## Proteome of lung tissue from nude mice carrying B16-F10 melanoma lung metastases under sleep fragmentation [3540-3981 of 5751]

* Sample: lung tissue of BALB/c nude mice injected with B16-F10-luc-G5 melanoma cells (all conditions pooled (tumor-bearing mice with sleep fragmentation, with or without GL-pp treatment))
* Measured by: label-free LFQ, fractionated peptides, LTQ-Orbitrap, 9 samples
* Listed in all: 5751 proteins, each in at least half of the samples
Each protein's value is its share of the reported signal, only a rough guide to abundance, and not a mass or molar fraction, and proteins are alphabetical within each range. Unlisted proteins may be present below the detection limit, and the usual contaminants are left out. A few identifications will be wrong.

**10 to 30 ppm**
Angio-associated migratory cell protein (Aamp) [Q3TJ22]; ATP-binding cassette sub-family D member 1 (Abcd1) [P48410]; Abl interactor 2 (Abi2) [P62484]; ABI gene family member 3 (Abi3) [Q8BYZ1]; Aminoacylase-1 (Acy1) [Q99JW2]; 2-aminoethanethiol dioxygenase (Ado) [Q6PDY2]; Actin filament-associated protein 1-like 1 (Afap1l1) [Q8BZI0]; Glycogen debranching enzyme (Agl) [F8VPN4]; Protein argonaute-1 (Ago1) [Q8CJG1]; Anaphase-promoting complex subunit 2 (Anapc2) [Q8BZQ7]; Serine/threonine-protein phosphatase 6 regulatory ankyrin repeat subunit A (Ankrd28) [Q505D1]; AP-3 complex subunit sigma-2 (Ap3s2) [Q8BSZ2]; Amyloid beta A4 precursor protein-binding family B member 1-interacting protein (Apbb1ip) [Q8R5A3]; RNA helicase aquarius (Aqr) [Q8CFQ3]; Rho GTPase-activating protein 27 (Arhgap27) [A2AB59]; Rho GTPase-activating protein 30 (Arhgap30) [Q640N3]; Rho GTPase-activating protein 35 (Arhgap35) [Q91YM2]; Rho guanine nucleotide exchange factor 17 (Arhgef17) [Q80U35]; Rho guanine nucleotide exchange factor 6 (Arhgef6) [Q8K4I3]; ADP-ribosylation factor-like protein 2 (Arl2) [Q9D0J4]; Ecto-ADP-ribosyltransferase 3 (Art3) [Q8R2G4]; Activating signal cointegrator 1 complex subunit 3 (Ascc3) [E9PZJ8]; Sodium/potassium-transporting ATPase subunit alpha-2 (Atp1a2/Atp1a3) [Q6PIE5]; Lipid droplet-regulating VLDL assembly factor AUP1 (Aup1) [P70295]; Bcl-2 homologous antagonist/killer (Bak1) [O08734].
Branched-chain alpha-ketoacid dehydrogenase kinase (Bckdk) [O55028]; UPF0696 protein C11orf68 homolog (Bles03) [Q8VD62]; Bromodomain-containing protein 2 (Brd2) [Q7JJ13]; Bromodomain-containing protein 4 (Brd4) [Q9ESU6]; Caspase-3 (Casp3) [P70677]; 3-oxoacyl-[acyl-carrier-protein] reductase (Cbr4) [Q91VT4]; Coiled-coil domain-containing protein 141 (Ccdc141) [E9Q8Q6]; Copper chaperone for superoxide dismutase (Ccs) [Q9WU84]; Choline/ethanolaminephosphotransferase 1 (Cept1) [Q8BGS7]; Carboxylesterase 1F (Ces1f) [Q91WU0]; Cilia- and flagella-associated protein 36 (Cfap36) [Q8C6E0]; Acidic mammalian chitinase (Chia) [Q91XA9]; Cytosolic iron-sulfur assembly component 2B (Ciao2b) [Q9D187]; COMM domain-containing protein 5 (Commd5) [Q8R395]; COMM domain-containing protein 7 (Commd7) [Q8BG94]; COMM domain-containing protein 9 (Commd9) [Q8K2Q0]; Coatomer subunit zeta-2 (Copz2) [Q9JHH9]; Ubiquinone biosynthesis O-methyltransferase, mitochondrial (Coq3) [Q8BMS4]; Carboxypeptidase B2 (Cpb2) [Q9JHH6]; Cartilage-associated protein (Crtap) [Q9CYD3]; Cysteine and glycine-rich protein 2 (Csrp2) [P97314]; Cleavage stimulation factor subunit 2 (Cstf2) [Q8BIQ5]; Cytoglobin (Cygb) [Q9CX80]; DDB1- and CUL4-associated factor 7 (Dcaf7) [P61963]; Decorin (Dcn) [P28654].
Probable ATP-dependent RNA helicase DDX27 (Ddx27) [Q921N6]; DNA fragmentation factor subunit alpha (Dffa) [O54786]; Diacylglycerol kinase zeta (Dgkz) [Q80UP3]; Pre-mRNA-splicing factor ATP-dependent RNA helicase DHX16 (Dhx16) [G3X8X0]; DnaJ homolog subfamily B member 12 (Dnajb12) [Q9QYI4]; DnaJ homolog subfamily B member 2 (Dnajb2) [Q9QYI5]; Dynein axonemal light chain 1 (Dnal1) [Q05A62]; Deoxynucleotidyltransferase terminal-interacting protein 2 (Dnttip2) [Q8R2M2]; Thymidylate kinase (Dtymk) [P97930]; tRNA-dihydrouridine(47) synthase [NAD(P)(+)]-like (Dus3l) [Q91XI1]; Peroxisomal bifunctional enzyme (Ehhadh) [Q9DBM2]; Zinc phosphodiesterase ELAC protein 2 (Elac2) [Q80Y81]; ER membrane protein complex subunit 4 (Emc4) [Q9CZX9]; Bis(5'-adenosyl)-triphosphatase enpp4 (Enpp4) [Q8BTJ4]; Epidermal growth factor receptor kinase substrate 8-like protein 1 (Eps8l1) [Q8R5F8]; Endoplasmic reticulum lectin 1 (Erlec1) [Q8VEH8]; Exosome complex component RRP40 (Exosc3) [Q7TQK4]; Glycosaminoglycan xylosylkinase (Fam20b) [Q8VCS3]; Protein FAM50A (Fam50a) [Q9WV03]; Pre-mRNA 3'-end-processing factor FIP1 (Fip1l1) [Q9D824]; FERM domain containing 4A (Frmd4a) [Q3TB04]; FRY like transcription coactivator (Fryl) [F8VQ05]; Glycerophosphodiester phosphodiesterase 1 (Gde1) [Q9JL56]; ADP-ribosylation factor-binding protein GGA2 (Gga2) [Q6P5E6]; Glucose-induced degradation protein 8 homolog (Gid8) [Q9D7M1].
Gap junction alpha-1 protein (Gja1) [P23242]; Glia maturation factor gamma (Gmfg) [Q9ERL7]; Mannose-1-phosphate guanylyltransferase regulatory subunit alpha (Gmppa) [Q922H4]; Guanine nucleotide-binding protein subunit beta-4 (Gnb4) [P29387]; Glucosamine 6-phosphate N-acetyltransferase (Gnpnat1) [Q9JK38]; Golgi SNAP receptor complex member 1 (Gosr1) [O88630]; Golgi SNAP receptor complex member 2 (Gosr2) [O35166]; Glypican-1 (Gpc1) [Q9QZF2]; Beta-adrenergic receptor kinase 1 (Grk2) [Q99MK8]; Glutamate-rich WD repeat-containing protein 1 (Grwd1) [Q810D6]; Holocytochrome c-type synthase (Hccs) [P53702]; Tyrosine-protein kinase HCK (Hck) [P08103]; Haloacid dehalogenase-like hydrolase domain-containing protein 3 (Hdhd3) [Q9CYW4]; HEAT repeat-containing protein 1 (Heatr1) [G3X9B1]; HEAT repeat-containing protein 5A (Heatr5a) [Q5PRF0]; GTPase HRas (Hras) [Q61411]; Heparan sulfate 2-O-sulfotransferase 1 (Hs2st1) [Q8R3H7]; Heat shock 70 kDa protein 14 (Hspa14) [Q99M31]; Protein HTATIP2 (Htatip2) [Q9Z2G9]; Insulin-like growth factor-binding protein 7 (Igfbp7) [Q61581]; Interleukin-6 receptor subunit beta (Il6st) [Q00560]; Inositol polyphosphate 1-phosphatase (Inpp1) [P49442]; Phosphatidylinositol 3,4,5-trisphosphate 5-phosphatase 1 (Inpp5d) [Q9ES52]; Integrator complex subunit 1 (Ints1) [Q6P4S8]; IQ motif and SEC7 domain-containing protein 1 (Iqsec1) [Q8R0S2].
Integrin alpha-L (Itgal) [P24063]; Kinesin-like protein KIF3B (Kif3b) [Q61771]; Chromosome-associated kinesin KIF4 (Kif4) [P33174]; KIF-binding protein (Kifbp) [Q6ZPU9]; Kynurenine--oxoglutarate transaminase 3 (Kyat3) [Q71RI9]; Laminin subunit gamma-2 (Lamc2) [Q61092]; La-related protein 7 (Larp7) [Q05CL8]; Protein LBH (Lbh) [Q9CX60]; Inner nuclear membrane protein Man1 (Lemd3) [Q9WU40]; Leucine-rich repeat flightless-interacting protein 2 (Lrrfip2) [Q91WK0]; Membrane-associated guanylate kinase, WW and PDZ domain-containing protein 3 (Magi3) [Q9EQJ9]; Dual specificity mitogen-activated protein kinase kinase 6 (Map2k6) [P70236]; Myelin basic protein (Mbp) [P04370]; Mediator of RNA polymerase II transcription subunit 12 (Med12) [A2AGH6]; LRP chaperone MESD (Mesd) [Q9ERE7]; Target of rapamycin complex subunit LST8 (Mlst8) [Q9DCJ1]; Neutrophil collagenase (Mmp8) [O70138]; MOB kinase activator 2 (Mob2) [Q8VI63]; Large ribosomal subunit protein bL28m (Mrpl28) [Q9D1B9]; Large ribosomal subunit protein mL44 (Mrpl44) [Q9CY73]; Small ribosomal subunit protein uS17m (Mrps17) [Q9CQE3]; Unconventional myosin-If (Myo1f) [P70248]; Unconventional myosin-Va (Myo5c) [E9Q1F5]; Unconventional myosin-IXa (Myo9a) [Q8C170]; Unconventional myosin-IXb (Myo9b) [Q9QY06].
N-alpha-acetyltransferase 20 (Naa20) [P61600]; Condensin complex subunit 2 (Ncaph) [Q8C156]; Neutrophil cytosol factor 4 (Ncf4) [P97369]; Nucleoporin NDC1 (Ndc1) [Q8VCB1]; NADH dehydrogenase [ubiquinone] 1 alpha subcomplex subunit 3 (Ndufa3) [Q9CQ91]; NADH dehydrogenase [ubiquinone] 1 subunit C2 (Ndufc2) [Q9CQ54]; Protein NEDD1 (Nedd1) [P33215]; Peptide-N(4)-(N-acetyl-beta-glucosaminyl)asparagine amidase (Ngly1) [Q9JI78]; Nostrin (Nostrin) [Q6WKZ7]; NAD(P)H dehydrogenase [quinone] 1 (Nqo1) [Q64669]; 5'-nucleotidase domain-containing protein 1 (Nt5dc1) [Q8C5P5]; U8 snoRNA-decapping enzyme (Nudt16) [Q6P3D0]; Nuclear pore glycoprotein p62 (Nup62) [Q63850]; Oxysterol-binding protein-related protein 9 (Osbpl9) [A2A8Z1]; Ig kappa chain V-III region PC 2880/PC 1229 (P01654); Protein mono-ADP-ribosyltransferase PARP4 (Parp4) [E9PYK3]; mRNA (2'-O-methyladenosine-N(6)-)-methyltransferase (Pcif1) [P59114]; Protein disulfide-isomerase A5 (Pdia5) [Q921X9]; [Pyruvate dehydrogenase [acetyl-transferring]]-phosphatase 1, mitochondrial (Pdp1) [Q3UV70]; PHD finger protein 3 (Phf3) [B2RQG2]; Phosphatidylinositol 3-kinase catalytic subunit type 3 (Pik3c3) [Q6PF93]; Phosphatidylinositol 3-kinase regulatory subunit alpha (Pik3r1) [P26450]; Phosphatidylinositol 5-phosphate 4-kinase type-2 alpha (Pip4k2a) [O70172]; Plakophilin-2 (Pkp2) [Q9CQ73]; Pleckstrin homology domain-containing family A member 2 (Plekha2) [Q9ERS5].
Protein O-glucosyltransferase 2 (Poglut2) [Q9JHP7]; DNA polymerase delta catalytic subunit (Pold1) [P52431]; DNA-directed RNA polymerase I subunit RPA1 (Polr1a) [O35134]; DNA-directed RNA polymerase II subunit RPB4 (Polr2d) [Q9D7M8]; DNA-directed RNA polymerases I, II, and III subunit RPABC3 (Polr2h) [Q923G2]; Processing of precursor 1, ribonuclease P/MRP family, (S. cerevisiae) (Pop1) [Q9D4G5]; Peptidyl-prolyl cis-trans isomerase F, mitochondrial (Ppif) [Q99KR7]; Protein phosphatase methylesterase 1 (Ppme1) [Q8BVQ5]; Serine/threonine-protein phosphatase PP1-gamma catalytic subunit (Ppp1cc) [P63087]; Protein phosphatase 1 regulatory subunit 14C (Ppp1r14c) [Q8R4S0]; Serine/threonine-protein kinase D2 (Prkd2) [Q8BZ03]; Protein PRRC1 (Prrc1) [Q3UPH1]; Prostamide/prostaglandin F synthase (Prxl2b) [Q9DB60]; Peroxidasin homolog (Pxdn) [Q3UQ28]; Transcriptional regulator QRICH1 (Qrich1) [Q3UA37]; Ras-related protein Rab-8B (Rab8b) [P61028]; Rap guanine nucleotide exchange factor 2 (Rapgef2) [Q8CHG7]; RAS protein activator like 2 (Rasal2) [D3YUS5]; Retroelement silencing factor 1 (Resf1) [Q5DTW7]; GTP-binding protein Rheb (Rheb) [Q921J2]; Mitochondrial Rho GTPase 2 (Rhot2) [Q8JZN7]; Receptor-interacting serine/threonine-protein kinase 1 (Ripk1) [Q60855]; Ribosomal RNA-processing protein 7 homolog A (Rrp7a) [Q9D1C9]; Protein S100-G (S100g) [P97816]; Myotubularin-related protein 5 (Sbf1) [Q6ZPE2].
Protein strawberry notch homolog 1 (Sbno1) [Q689Z5]; Signal peptidase complex catalytic subunit SEC11A (Sec11a) [Q9R0P6]; Solute carrier family 25 member 35 (Slc25a35) [Q5SWT3]; Sodium-coupled neutral amino acid symporter 1 (Slc38a1) [Q8K2P7]; Choline transporter-like protein 3 (Slc44a3) [Q921V7]; Survival of motor neuron-related-splicing factor 30 (Smndc1) [Q8BGT7]; Smoothelin (Smtn) [Q921U8]; E3 ubiquitin-protein ligase SMURF2 (Smurf2) [A2A5Z6]; U5 small nuclear ribonucleoprotein 40 kDa protein (Snrnp40) [Q6PE01]; Small nuclear ribonucleoprotein F (Snrpf) [P62307]; Sorting nexin-18 (Snx18) [Q91ZR2]; Nuclear autoantigen Sp-100 (Sp100) [O35892]; Serine/arginine-rich splicing factor 9 (Srsf9) [Q9D0B0]; Synaptojanin-2-binding protein (Synj2bp) [Q9D6K5]; E3 ubiquitin-protein ligase synoviolin (Syvn1) [Q9DBY1]; Transcriptional adapter 3 (Tada3) [Q8R0L9]; FAST kinase domain-containing protein 4 (Tbrg4) [Q91YM4]; THO complex subunit 3 (Thoc3) [Q8VE80]; tRNA (guanine(6)-N(2))-methyltransferase THUMP3 (Thumpd3) [P97770]; Transmembrane protein 11, mitochondrial (Tmem11) [Q8BK08]; TATA element modulatory factor (Tmf1) [B9EKI3]; Mitochondrial import receptor subunit TOM7 homolog (Tomm7) [Q9D173]; Torsin-1B (Tor1b) [Q9ER41]; TRAF-type zinc finger domain-containing protein 1 (Trafd1) [Q3UDK1]; tRNA (guanine(37)-N(1))-methyltransferase (Trmt5) [Q9D0C4].
Tetratricopeptide repeat protein 38 (Ttc38) [A3KMP2]; Tetratricopeptide repeat protein 7B (Ttc7b) [E9Q6P5]; Terminal uridylyltransferase 7 (Tut7) [Q5BLK4]; Tyrosinase (Tyr) [P11344]; Ubiquitin conjugation factor E4 A (Ube4a) [E9Q735]; Putative E3 ubiquitin-protein ligase UBR7 (Ubr7) [Q8BU04]; Vang-like protein 1 (Vangl1) [Q80Z96]; Vacuolar protein sorting-associated protein 4A (Vps4a) [Q8VEJ9]; YTH domain-containing family protein 1 (Ythdf1) [P59326]; Zinc finger CCCH domain-containing protein 13 (Zc3h13) [E9Q784]; Zinc finger MYM-type protein 2 (Zmym2) [Q9CU65]; E3 ubiquitin-protein ligase ZNRF2 (Znrf2) [Q71FD5].

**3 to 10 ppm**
Active breakpoint cluster region-related protein (Abr) [Q5SSL4]; Acyl-CoA-binding domain-containing protein 5 (Acbd5) [Q5XG73]; Beta-adducin (Add2) [Q9QYB8]; Adhesion G protein-coupled receptor L2 (Adgrl2) [Q8JZZ7]; All-trans-retinol dehydrogenase [NAD(+)] ADH7 (Adh7) [Q64437]; Acireductone dioxygenase (Adi1) [Q99JT9]; ADP-ribosylhydrolase ARH3 (Adprs) [Q8CG72]; Angiotensinogen (Agt) [P11859]; A-kinase anchor protein 1, mitochondrial (Akap1) [O08715]; Alpha-1,3/1,6-mannosyltransferase ALG2 (Alg2) [Q9DBE8]; E3 ubiquitin-protein ligase AMFR (Amfr) [Q9R049]; Anillin (Anln) [Q8K298]; AP-1 complex subunit mu-2 (Ap1m2) [Q9WVP1].
AP-1 complex subunit sigma-2 (Ap1s2) [Q9DB50]; Apoptotic protease-activating factor 1 (Apaf1) [O88879]; Arf-GAP with Rho-GAP domain, ANK repeat and PH domain-containing protein 1 (Arap1) [Q4LDD4]; Rho GTPase-activating protein 12 (Arhgap12) [Q8C0D4]; Arf-GAP with SH3 domain, ANK repeat and PH domain-containing protein 1 (Asap1) [Q9QWY8]; Calcium-transporting ATPase type 2C member 1 (Atp2c1) [Q80XR2]; Attractin (Atrn) [Q9WU60]; BPTF-associated chromatin complex component 1 (Bacc1) [Q9DCT6]; Breast cancer anti-estrogen resistance protein 1 (Bcar1) [Q61140]; Biorientation of chromosomes in cell division protein 1-like 1 (Bod1l) [E9Q6J5]; ADP-ribosyl cyclase/cyclic ADP-ribose hydrolase 2 (Bst1) [Q64277]; Calcium/calmodulin-dependent protein kinase type II subunit gamma (Camk2g) [Q923T9]; Calmodulin-regulated spectrin-associated protein 2 (Camsap2) [Q8C1B1].
Coiled-coil domain-containing protein 124 (Ccdc124) [Q9D8X2]; Coiled-coil domain-containing protein 50 (Ccdc50) [Q810U5]; Mitochondrial potassium channel (Ccdc51) [Q3URS9]; Parafibromin (Cdc73) [Q8JZM7]; CCAAT/enhancer-binding protein zeta (Cebpz) [P53569]; Centrosomal protein of 131 kDa (Cep131) [Q62036]; Charged multivesicular body protein 1a (Chmp1a) [Q921W0]; Chondroitin sulfate synthase 2 (Chpf) [Q6IQX7]; H(+)/Cl(-) exchange transporter 7 (Clcn7) [O70496]; Methylosome subunit pICln (Clns1a) [Q61189]; COMM domain-containing protein 10 (Commd10) [Q8JZY2]; COMM domain-containing protein 4 (Commd4) [Q9CQ02]; 2-methoxy-6-polyprenyl-1,4-benzoquinol methylase, mitochondrial (Coq5) [Q9CXI0].
Carboxypeptidase D (Cpd) [O89001]; Carboxypeptidase N catalytic chain (Cpn1) [Q9JJN5]; Carboxypeptidase Q (Cpq) [Q9WVJ3]; Cleavage and polyadenylation specificity factor subunit 4 (Cpsf4) [Q8BQZ5]; Casein kinase I isoform gamma-1 (Csnk1g1) [Q8BTH8]; RNA polymerase-associated protein CTR9 homolog (Ctr9) [Q62018]; Procathepsin L (Ctsl) [P06797]; C-X-C motif chemokine 15 (Cxcl15) [Q9WVL7]; NADPH oxidase 2 (Cybb) [Q61093]; D-2-hydroxyglutarate dehydrogenase, mitochondrial (D2hgdh) [Q8CIM3]; Protein DENND6A (Dennd6a) [Q8BH65]; Dihydrofolate reductase (Dhfr) [P00375]; Endoribonuclease Dicer (Dicer1) [Q8R418].
Dip2c protein (Dip2c) [B7ZMZ7]; DIS3-like exonuclease 2 (Dis3l2) [Q8CI75]; Disks large-associated protein 4 (Dlgap4) [B1AZP2]; DnaJ homolog subfamily C member 11 (Dnajc11) [Q5U458]; Dedicator of cytokinesis protein 10 (Dock10) [Q8BZN6]; Protein DOP1B (Dop1b) [Q3UHQ6]; 2-(3-amino-3-carboxypropyl)histidine synthase subunit 2 (Dph2) [Q9CR25]; Dr1-associated corepressor (Drap1) [Q9D6N5]; Enhancer of mRNA-decapping protein 3 (Edc3) [Q8K2D3]; EARP and GARP complex-interacting protein 1 (Eipr1) [Q8K0G5]; Elongator complex protein 3 (Elp3) [Q9CZX0]; Elongator complex protein 4 (Elp4) [Q9ER73]; Echinoderm microtubule-associated protein-like 3 (Eml3) [Q8VC03].
Epithelial cell adhesion molecule (Epcam) [Q99JW5]; DNA excision repair protein ERCC-6-like (Ercc6l) [Q8BHK9]; Exosome complex component RRP41 (Exosc4) [Q921I9]; Exosome complex component RRP45 (Exosc9) [Q9JHI7]; Tissue factor (F3) [P20352]; Oxaloacetate tautomerase Fahd2a, mitochondrial (Fahd2a) [Q3TC72]; F-box only protein 6 (Fbxo6) [Q9QZN4]; FYVE, RhoGEF and PH domain-containing protein 5 (Fgd5) [Q80UZ0]; Four and a half LIM domains protein 3 (Fhl3) [Q9R059]; Filamin-C (Flnc) [Q8VHX6]; Forkhead box protein O3 (Foxo3) [Q9WVH4]; Tissue alpha-L-fucosidase (Fuca1) [Q99LJ1]; Galactose mutarotase (Galm) [Q8K157].
N-acetylgalactosaminyltransferase 7 (Galnt7) [Q80VA0]; Growth arrest-specific protein 7 (Gas7) [Q60780]; Glutamine amidotransferase-like class 1 domain-containing protein 1 (Gatd1) [Q8BFQ8]; Protein GOLM2 (Golm2) [Q6P2L7]; Phosphatidylinositol-glycan-specific phospholipase D (Gpld1) [O70362]; Neuronal membrane glycoprotein M6-a (Gpm6a) [P35802]; G-rich sequence factor 1 (Grsf1) [Q8C5Q4]; General transcription factor 3C polypeptide 5 (Gtf3c5) [Q8R2T8]; Histocompatibility 2, T region locus 24 (H2-T24) [F8VQG4]; 5'-deoxynucleotidase HDDC2 (Hddc2) [Q3SXD3]; Hepatoma-derived growth factor-related protein 2 (Hdgfl2) [Q3UMU9]; HEAT repeat-containing protein 3 (Heatr3) [Q8BQM4]; Heterogeneous nuclear ribonucleoprotein H3 (Hnrnph3) [D3YWT1].
Hyccin (Hycc1) [Q6P9N1]; Putative hydroxypyruvate isomerase (Hyi) [Q8R1F5]; Interferon-induced protein 44 (Ifi44) [Q8BV66]; Immunoglobulin kappa variable 17-127 (Igkv17-127) [A0A075B5J9]; Integrator complex subunit 13 (IntS13) [Q8QZV7]; E3 ubiquitin-protein ligase Itchy (Itch) [Q8C863]; Integrin alpha-4 (Itga4) [Q00651]; Protein ITPRID2 (Itprid2) [Q922B9]; Influenza virus NS1A-binding protein homolog (Ivns1abp) [Q920Q8]; Histone acetyltransferase KAT8 (Kat8) [Q9D1P2]; Kinesin-like protein KIF13A (Kif13a) [Q9EQW7]; Kininogen 2 (Kng2) [Q6S9I0]; La-related protein 4B (Larp4b) [Q6A0A2].
LEM domain-containing protein 2 (Lemd2) [Q6DVA0]; Mannosyl-oligosaccharide 1,2-alpha-mannosidase IA (Man1a1) [P45700]; Methyl-CpG-binding domain protein 2 (Mbd2) [Q9Z2E1]; Methyl-CpG-binding domain protein 3 (Mbd3) [Q9Z2D8]; Magnesium-dependent phosphatase 1 (Mdp1) [Q9D967]; Mitofusin-1 (Mfn1) [Q811U4]; Glutathione S-transferase 3, mitochondrial (Mgst3) [Q9CPU4]; Protein MIX23 (Mix23) [Q8R3Q6]; ER membrane protein complex subunit 5 (Mmgt1) [Q8K273]; Mitochondrial pyruvate carrier 2 (Mpc2) [Q9D023]; Large ribosomal subunit protein uL11m (Mrpl11) [Q9CQF0]; Large ribosomal subunit protein uL2m (Mrpl2) [Q9D773]; Small ribosomal subunit protein mS40 (Mrps18b) [Q99N84].
Small ribosomal subunit protein mS22 (Mrps22) [Q9CXW2]; Small ribosomal subunit protein mS27 (Mrps27) [Q8BK72]; Methylsterol monooxygenase 1 (Msmo1) [Q9CRA4]; Mitochondrial carrier homolog 1 (Mtch1) [Q791T5]; Cytochrome c oxidase subunit 1 (Mtco1) [P00397]; Metaxin-2 (Mtx2) [O88441]; Unconventional myosin-Vb (Myo5b) [P21271]; N-alpha-acetyltransferase 25, NatB auxiliary subunit (Naa25) [Q8BWZ3]; N-alpha-acetyltransferase 35, NatC auxiliary subunit (Naa35) [Q6PHQ8]; RNA cytidine acetyltransferase (Nat10) [Q8K224]; Negative elongation factor B (Nelfb) [Q8C4Y3]; Homeobox protein Nkx-2.1 (Nkx2-1) [P50220]; NLR family member X1 (Nlrx1) [Q3TL44].
Glycylpeptide N-tetradecanoyltransferase 2 (Nmt2) [O70311]; Nucleolar and coiled-body phosphoprotein 1 (Nolc1) [E9Q5C9]; Nucleolar protein 14 (Nop14) [Q8R3N1]; Nitric oxide synthase-interacting protein (Nosip) [Q9D6T0]; Atrial natriuretic peptide receptor 1 (Npr1) [P18293]; Protein odr-4 homolog (Odr4) [Q4PJX1]; Protein O-GlcNAcase (Oga) [Q9EQQ9]; Polyadenylate-binding protein 2 (Pabpn1) [Q8CCS6]; p21-activated protein kinase-interacting protein 1 (Pak1ip1) [Q9DCE5]; Peroxisomal N(1)-acetyl-spermine/spermidine oxidase (Paox) [Q8C0L6]; PEST proteolytic signal-containing nuclear protein (Pcnp) [Q6P8I4]; Programmed cell death protein 4 (Pdcd4) [Q61823]; 2',5'-phosphodiesterase 12 (Pde12) [Q3TIU4].
Protein pelota homolog (Pelo) [Q80X73]; Phosphorylase b kinase regulatory subunit alpha, skeletal muscle isoform (Phka1) [P18826]; Platelet-activating factor acetylhydrolase (Pla2g7) [Q60963]; Putative phospholipase B-like 2 (Plbd2) [Q3TCN2]; 1-phosphatidylinositol 4,5-bisphosphate phosphodiesterase beta-1 (Plcb1) [Q9Z1B3]; Phospholipid phosphatase 3 (Plpp3) [Q99JY8]; Bifunctional polynucleotide phosphatase/kinase (Pnkp) [Q9JLV6]; GDP-fucose protein O-fucosyltransferase 2 (Pofut2) [Q8VHI3]; Nuclear envelope pore membrane protein POM 121 (Pom121) [Q8K3Z9]; Neurabin-2 (Ppp1r9b) [Q6R891]; Major prion protein (Prnp) [P04925]; Serine/threonine-protein kinase PRP4 homolog (Prp4k) [Q61136]; Proteasome activator complex subunit 4 (Psme4) [Q5SSW2].
Tyrosine-protein phosphatase non-receptor type 9 (Ptpn9) [O35239]; Receptor-type tyrosine-protein phosphatase mu (Ptprm) [P28828]; Pumilio homolog 1 (Pum1) [Q80U78]; Uncharacterized protein C6orf132 homolog (Q91Z58); Guanine nucleotide exchange factor MSS4 (Rabif) [Q91X96]; Rac GTPase-activating protein 1 (Racgap1) [Q9WVM1]; Ras-associating and dilute domain-containing protein (Radil) [Q69Z89]; RAF proto-oncogene serine/threonine-protein kinase (Raf1) [Q99N57]; Ras-related protein Rap-2c (Rap2c) [Q8BU31]; RAS guanyl-releasing protein 2 (Rasgrp2) [Q9QUG9]; Retinoblastoma-binding protein 5 (Rbbp5) [Q8BX09]; E3 ubiquitin-protein ligase RBBP6 (Rbbp6) [P97868]; RNA-binding protein 7 (Rbm7) [Q9CQT2].
Regulator of chromosome condensation (Rcc1) [Q8VE37]; RNA 3'-terminal phosphate cyclase-like protein (Rcl1) [Q9JJT0]; REST corepressor 1 (Rcor1) [Q8CFE3]; Retinol dehydrogenase 14 (Rdh14) [Q9ERI6]; Replication factor C subunit 4 (Rfc4) [Q99J62]; Telomere-associated protein RIF1 (Rif1) [Q6PR54]; Ribulose-phosphate 3-epimerase (Rpe) [Q8VEE0]; RUS family member 1 (Rusf1) [Q91W34]; Protein-associating with the carboxyl-terminal domain of ezrin (Scyl3) [Q9DBQ7]; Splicing regulator SDE2 (Sde2) [Q8K1J5]; Serine incorporator 3 (Serinc3) [Q9QZI9]; Actin-histidine N-methyltransferase (Setd3) [Q91WC0]; Gamma-sarcoglycan (Sgcg) [P82348].
Monocarboxylate transporter 1 (Slc16a1) [P53986]; Metal cation symporter ZIP8 (Slc39a8) [Q91W10]; Choline transporter-like protein 1 (Slc44a1) [Q6X893]; SWI/SNF-related matrix-associated actin-dependent regulator of chromatin subfamily A-like protein 1 (Smarcal1) [Q8BJL0]; SWI/SNF-related matrix-associated actin-dependent regulator of chromatin subfamily D member 2 (Smarcd2) [Q99JR8]; Alpha-1-syntrophin (Snta1) [Q61234]; Sorting nexin-15 (Snx15) [Q91WE1]; Ankyrin repeat domain-containing protein SOWAHC (Sowahc) [Q8C0J6]; Maspardin (Spg21) [Q9CQC8]; Signal recognition particle 14 kDa protein (Srp14) [P16254]; SRSF protein kinase 2 (Srpk2) [O54781]; Single-stranded DNA-binding protein 3 (Ssbp3) [Q9D032]; STAM-binding protein (Stambp) [Q9CQ26].
Syntaxin-binding protein 6 (Stxbp6) [Q8R3T5]; Sulfotransferase 1 family member D1 (Sult1d1) [Q3UZZ6]; Sulfite oxidase, mitochondrial (Suox) [Q8R086]; Surfeit locus protein 6 (Surf6) [P70279]; Synaptopodin (Synpo) [Q8CC35]; Transforming acidic coiled-coil-containing protein 1 (Tacc1) [Q6Y685]; Deoxyribonuclease TATDN1 (Tatdn1) [Q6P8M1]; TBC1 domain family member 10B (Tbc1d10b) [Q8BHL3]; Thy-1 membrane glycoprotein (Thy1) [P01831]; Metalloproteinase inhibitor 3 (Timp3) [P39876]; Transmembrane and coiled-coil domain protein 3 (Tmcc3) [Q8R310]; TNFAIP3-interacting protein 2 (Tnip2) [Q99JG7]; Troponin I, cardiac muscle (Tnni3) [P48787].
Transportin-2 (Tnpo2) [Q99LG2]; Target of EGR1 protein 1 (Toe1) [Q9D2E2]; Tetraspanin-13 (Tspan13) [Q9D8C2]; Alpha-taxilin (Txlna) [Q6PAM1]; Ubiquitin-conjugating enzyme E2 Q1 (Ube2q1) [Q7TSS2]; Protein unc-119 homolog B (Unc119b) [Q8C4B4]; Uracil phosphoribosyltransferase homolog (Uprt) [B1AVZ0]; Ubiquitin carboxyl-terminal hydrolase 8 (Usp8) [Q80U87]; Vascular endothelial zinc finger 1 (Vezf1) [Q5SXC4]; Intermembrane lipid transfer protein VPS13A (Vps13a) [Q5H8C4]; Vacuolar protein sorting-associated protein 33B (Vps33b) [P59016]; WD repeat-containing protein 13 (Wdr13) [Q91V09]; WD repeat-containing protein 18 (Wdr18) [Q4VBE8].
WD repeat-containing protein 26 (Wdr26) [Q8C6G8]; WD repeat domain 36 (Wdr36) [Q3TA68]; WD repeat-containing protein 7 (Wdr7) [Q920I9]; WD repeat domain-containing protein 83 (Wdr83) [Q9DAJ4]; DNA repair protein XRCC1 (Xrcc1) [Q60596]; Palmitoyltransferase ZDHHC5 (Zdhhc5) [Q8VDZ4]; Zinc finger E-box-binding homeobox 2 (Zeb2) [Q9R0G7]; Zinc finger protein 428 (Znf428) [Q8C1M2]; Zinc finger SWIM domain-containing protein 8 (Zswim8) [Q3UHH1].